Title: ZEAMMB73_Zm00001d020201 (60S ribosomal protein L35a-2), Zea mays

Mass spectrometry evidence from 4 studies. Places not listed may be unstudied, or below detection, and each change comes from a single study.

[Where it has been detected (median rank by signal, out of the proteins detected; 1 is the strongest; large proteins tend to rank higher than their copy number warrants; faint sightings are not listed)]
* leaf	#460 of 1700 (1 study)
* leaf (Zea mays with Bipolaris maydis)	#400 of 680 (1 study)
* root	#870 of 1600 (2 studies, 660 to 1100)